== Mus musculus Hnf1b (Hepatocyte nuclear factor 1-beta) ==

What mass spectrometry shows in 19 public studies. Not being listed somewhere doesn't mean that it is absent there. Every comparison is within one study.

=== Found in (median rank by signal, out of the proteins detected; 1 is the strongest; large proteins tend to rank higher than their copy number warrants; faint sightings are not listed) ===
  pancreatic epithelial cells; rank 3000 of 5400 (1 study)
  pancreatic cancer cells; rank 3800 of 7100 (1 study)
  iKras PDAC cells; rank 3200 of 5100 (1 study)
  kidney; rank 4000 of 6700 (8 studies, middle half 3300 to 4600)
  kidney tubules; rank 4300 of 6600 (1 study)
  hepatoma cells; rank 5500 of 8600 (1 study)
  podocytes; rank 5200 of 7400 (1 study)

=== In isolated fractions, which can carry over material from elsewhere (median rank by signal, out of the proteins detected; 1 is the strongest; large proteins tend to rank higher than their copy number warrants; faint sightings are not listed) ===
  kidney, nuclear extract; rank 1900 of 7200 (1 study)

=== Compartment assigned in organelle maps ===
  nucleus; liver

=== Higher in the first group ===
  splenic CD23+ B cells from mice, purified and stimulated in vitro; TLR9 ligand added vs none, in wild-type B cells stimulated with anti-IgM and anti-CD40: 8.5× (n=4)
  splenic CD23+ B cells from mice, purified and stimulated in vitro; TLR9 ligand added vs none, in Rock1 knockout B cells stimulated with anti-IgM and anti-CD40: 8× (n=4)

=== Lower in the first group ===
  mouse Hepa1-6 hepatoma cells; 6-AN/Cys@ZIF-8 (24 h) vs untreated: quantified only in control (n=4)
  mouse iKras pancreatic ductal adenocarcinoma cells; Kras G12D induction (doxycycline 24 h) vs uninduced: 2.1× (n=2)

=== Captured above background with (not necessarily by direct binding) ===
  chromatin immunoprecipitates from formaldehyde-crosslinked kidney of C57BL/6N mice; HNF1B pull-down vs IgG control: 49× (n=4)

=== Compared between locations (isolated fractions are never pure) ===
  Mus musculus nuclear extract; kidney vs liver, ZT4: 9.4× higher (n=3)
  Mus musculus nuclear extract; kidney vs liver, ZT7: 11× higher (n=3)
  Mus musculus nuclear extract; kidney vs liver, ZT10: quantified only in Kidney ZT10 (n=3)

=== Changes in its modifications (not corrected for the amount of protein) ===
  S279 phosphorylation (P27889): mouse NMuMG mammary epithelial cells stably expressing the indicated construct; Fgfr2 lacking exon 18 overexpression vs GFP: 2.6× lower (n=4)
  S279 phosphorylation (P27889): mouse NMuMG mammary epithelial cells stably expressing the indicated construct; Fgfr2 lacking exon 18 vs full-length Fgfr2: 1.9× lower (n=4)
  S334 phosphorylation (P27889): mouse NMuMG mammary epithelial cells stably expressing the indicated construct; Fgfr2 lacking exon 18 overexpression vs GFP: 2.2× lower (n=4)
  S334 phosphorylation (P27889): mouse NMuMG mammary epithelial cells stably expressing the indicated construct; Fgfr2 lacking exon 18 vs full-length Fgfr2: 1.9× lower (n=4)
  S334 phosphorylation (P27889): mouse NMuMG mammary epithelial cells stably expressing the indicated construct; Fgfr2 lacking exon 18 fused to Bicc1 vs full-length Fgfr2 fused to Bicc1: 1.6× lower (n=3)
  S49 phosphorylation (P27889): mouse NMuMG mammary epithelial cells stably expressing the indicated construct; Fgfr2 lacking exon 18 overexpression vs GFP: 2.2× lower (n=4)
  S49 phosphorylation (P27889): mouse NMuMG mammary epithelial cells stably expressing the indicated construct; Fgfr2 lacking exon 18 vs full-length Fgfr2: 1.8× lower (n=4)
  S49 phosphorylation (P27889): mouse NMuMG mammary epithelial cells stably expressing the indicated construct; Fgfr2 lacking exon 18 fused to Bicc1 vs full-length Fgfr2 fused to Bicc1: 1.6× lower (n=3)